# Oxylipins in adipose tissue of normoxic fetal sheep

Adipose tissue was taken from sheep fetuses whose mothers were kept near sea level, as the normoxic controls for a high-altitude model of gestational hypoxia. Oxylipins are oxidized fatty acids made from arachidonic, linoleic, eicosapentaenoic and docosahexaenoic acids by cyclooxygenases, lipoxygenases and cytochrome P450 enzymes, or by non-enzymatic oxidation. They were quantified with a targeted panel against deuterated standards.

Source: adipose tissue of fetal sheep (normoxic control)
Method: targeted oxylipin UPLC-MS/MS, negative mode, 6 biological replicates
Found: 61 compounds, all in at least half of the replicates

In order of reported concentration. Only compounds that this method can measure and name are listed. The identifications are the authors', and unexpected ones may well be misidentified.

1. 12-HETE
2. 14-HDoHE
3. 9,10-Epoxystearic acid
4. 17-HDoHE
5. 12-HEPE
6. 15-HETE
7. 15-HEPE
8. 17,18-DiHETE
9. 5-HETE
10. 13-HODE
11. 11-HETE
12. 9-HODE
13. 12(13)-Ep-9-KODE
14. 5-HEPE
15. PGE2
16. PGE2-G
17. 9,12,13-TriHOME
18. 9-KODE | found in 5 of 6
19. 14,15-DiHETE
20. 6-keto-PGF1a
21. PGF2a | found in 5 of 6
22. PGD2
23. 8-HETE
24. 13-HOTrE
25. 9-HETE | found in 4 of 6
26. 19,20-DiHDPA | found in 5 of 6
27. 15(16)-EpODE
28. 8,15-DiHETE | found in 5 of 6
29. 4-HDoHE | found in 5 of 6
30. TXB2
31. 19(20)-EpDPE
32. PGD2-EA | found in 5 of 6
33. 9,10-DiHOME
34. PGE3
35. 12(13)-EpOME | found in 4 of 6
36. 12,13-DiHODE | found in 5 of 6
37. 15-KETE | found in 3 of 6
38. 14,15-DiHETrE
39. 9-HEPE | found in 5 of 6
40. 5-KETE | found in 5 of 6
41. 15,16-DiHODE | found in 4 of 6
42. 15-deoxy-PGJ2
43. PGE1
44. 9-HOTrE | found in 5 of 6
45. 9(10)-EpODE | found in 3 of 6
46. 14(15)-EpETrE | found in 5 of 6
47. 9(10)-EpOME | found in 5 of 6
48. 5,15-DiHETE | found in 4 of 6
49. 13-KODE | found in 3 of 6
50. PGF2a-G | found in 3 of 6
51. LTB4 | found in 5 of 6
52. PGF3a | found in 4 of 6
53. PGF2a-EA | found in 3 of 6
54. 11,12-DiHETrE | found in 3 of 6
55. PGE2-EA | found in 5 of 6
56. 15-HETE-EA
57. 15-keto-PGE2 | found in 5 of 6
58. 9,10-DiHODE | found in 4 of 6
59. 5,6-DiHETrE | found in 3 of 6
60. 12(13)-EpODE | found in 3 of 6
61. LTB5 | found in 4 of 6

12-lipoxygenase products lead the list: 12-HETE from arachidonic acid, 14-HDoHE from DHA and 12-HEPE from EPA. Platelets are rich in 12-lipoxygenase, so blood retained in the tissue may add to these.